Saccharomyces cerevisiae 1,3-beta-glucanosyltransferase GAS1 (GAS1)

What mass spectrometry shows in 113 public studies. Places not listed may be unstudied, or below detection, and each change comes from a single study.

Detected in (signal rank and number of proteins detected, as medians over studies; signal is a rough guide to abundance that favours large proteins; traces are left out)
colonies	no. 230 of 2500 (1 study)
cultured cells	no. 360 of 2800 (91 studies, middle half 250 to 480)
meiotic cells	no. 600 of 2600 (1 study)

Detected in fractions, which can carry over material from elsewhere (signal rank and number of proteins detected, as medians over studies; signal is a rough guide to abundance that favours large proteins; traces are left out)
cultured cells, vacuolar membrane	no. 8 of 2600 (1 study)
cultured cells, 6,000 g pellet	no. 17 of 4000 (1 study)
cultured cells, 3,000 g pellet	no. 52 of 3900 (1 study)
cultured cells, 12,000 g pellet	no. 53 of 3600 (1 study)
cultured cells, carbonate-washed membranes	no. 52 of 2900 (1 study)
cultured cells, 1,000 g pellet	no. 64 of 3900 (1 study)
cultured cells, insoluble fraction	no. 120 of 3000 (2 studies, 80 to 170)
cultured cells, 24,000 g pellet	no. 150 of 3400 (1 study)
cultured cells, crude membranes	no. 180 of 3500 (1 study)
cultured cells, ER membranes, Rtn1 immunoisolation	no. 140 of 1600 (1 study)
cultured cells, pellet fraction (high molecular weight complexes)	no. 130 of 830 (1 study)
cultured cells, vacuoles	no. 260 of 2000 (3 studies, 62 to 360)
cultured cells, soluble fraction	no. 400 of 2700 (3 studies, 390 to 580)
cultured cells, nucleus	no. 530 of 3400 (2 studies, 350 to 720)
cultured cells, 78,000 g pellet	no. 580 of 2800 (1 study)
cultured cells, ribosomes	no. 510 of 1900 (1 study)
cultured cells, mitochondria	no. 660 of 2900 (4 studies, 250 to 1000)
cultured cells, chromatin	no. 810 of 4300 (2 studies, 750 to 870)

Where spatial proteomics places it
plasma membrane	yeast cells

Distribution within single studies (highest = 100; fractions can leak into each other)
fractions of cultured cells: ER membranes, Rtn1 immunoisolation 100, carbonate-washed membranes 77, crude membranes 34, whole 19
fractions of cultured cells: 100 kDa filter retentate 100, 50 kDa filter retentate 37, 30 kDa filter retentate 2
fractions of cultured cells: 6,000 g pellet 100, 1,000 g pellet 78, 3,000 g pellet 77, 12,000 g pellet 75, down to cytosol 2

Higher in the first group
psr1 psr2 double deletion vs wild type — Saccharomyces cerevisiae P1 strain colonies grown 4 days on GMA medium — 1.5x (n=3)
PMR1 deletion vs wild type — Saccharomyces cerevisiae cells grown on synthetic minimal glucose medium for 24 h — 1.4x (n=3)
nocodazole mitotic arrest (90 min) vs early S-phase (30 min) after release from G1 — W303 Saccharomyces cerevisiae cells synchronized in G1 with alpha factor and released — 1.5x (n=3)

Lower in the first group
Zeocin vs untreated, in wild-type cells — chromatin fraction of alpha-factor G1-arrested Saccharomyces cerevisiae cells — 1.4x (n=3)
42 °C for 60 min vs 25 °C, Hsf1-depleted Msn2/4-deleted cells — Saccharomyces cerevisiae cells — 1.6x (n=3)
37 °C for 60 min vs 25 °C, Hsf1-depleted Msn2/4-deleted cells — Saccharomyces cerevisiae cells — 1.8x (n=3)
H2O2 (0.4 mM, 1 h) vs unstressed, eIF4G1-only strain — Saccharomyces cerevisiae homogenic eIF4G1-only strain cells grown in SCD medium — 1.8x (n=4)
desiccated and rehydrated soluble fraction vs total lysate — clarified lysate of Saccharomyces cerevisiae BY4742 cells from log-phase culture — 1.8x (n=3)
prior heat shock vs no heat shock, 1 h glucose starvation with antimycin A — haploid Saccharomyces cerevisiae cells grown in SCD medium — 1.9x (n=4)

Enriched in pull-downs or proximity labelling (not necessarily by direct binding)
eGFP-Atg8 pull-down (wild-type Ede1) vs untagged control — anti-GFP pull-downs from rapamycin-treated Saccharomyces cerevisiae cells — 17x (n=4)
His-Hsc82 pull-down vs untagged strain pull-down — cobalt-affinity pull-downs from UV-irradiated Saccharomyces cerevisiae W303 cells — quantified only in His-Hsc82 WT (n=3)
Xrn1-TAP eluate vs total cell extract, post-diauxic shift — Xrn1-TAP affinity purifications from Saccharomyces cerevisiae (BY4741 background) vs total cell extracts of Saccharomyces cerevisiae Xrn1-TAP strain (BY4741 background) — 3.2x (n=3)

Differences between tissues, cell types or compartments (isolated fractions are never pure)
pellet vs supernatant fraction, unstressed — high-speed sedimentation fractions of cross-linked lysate of Saccharomyces cerevisiae cells expressing Myc-tagged Tpk3 — 3.3x higher (n=3)
Elo3-isolated ER membranes vs whole cell lysate — Saccharomyces cerevisiae cells expressing Elo3 bait grown in SCD complete medium — 7.6x higher (n=3)
Rtn1-isolated ER membranes vs whole cell lysate — Saccharomyces cerevisiae cells expressing Rtn1 bait grown in SCD complete medium — 8.2x higher (n=3)